Quercetin

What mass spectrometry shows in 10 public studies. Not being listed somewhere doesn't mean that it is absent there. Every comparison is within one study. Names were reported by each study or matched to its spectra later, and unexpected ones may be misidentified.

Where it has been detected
seedling (Arabidopsis thaliana): 1 study
intestinal lumen (Homo sapiens): 1 study
stool (Homo sapiens): 1 study
feces (Homo sapiens): 1 study
leaf (Lactuca sativa): 1 study
seed (Lens culinaris): 1 study
young leaf (Malus domestica): 1 study
young leaf (Malus domestica x Pyrus communis): 1 study
blood plasma (Mus musculus): 1 study
liver (Mus musculus): 1 study
flag leaf (Oryza sativa): 1 study
ovary (Solanum lycopersicum): 1 study

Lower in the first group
green LED (510 nm) vs white fluorescent light, 1 day at 300 µmol/(m2 s), in third leaf of red leaf lettuce (cv. Banchu Red Fire) seedlings grown hydroponically: 3.3-fold (n=5)
green LED (524 nm) vs white fluorescent light, 1 day at 300 µmol/(m2 s), in third leaf of red leaf lettuce (cv. Banchu Red Fire) seedlings grown hydroponically: 2.5-fold (n=5)
red LED (680 nm) vs white fluorescent light, 1 day at 300 µmol/(m2 s), in third leaf of red leaf lettuce (cv. Banchu Red Fire) seedlings grown hydroponically: 5.5-fold (n=5)
acc1-5 mutant vs wild type, in 12-day-old Arabidopsis thaliana Col-0 seedlings: 3.5-fold (n=7)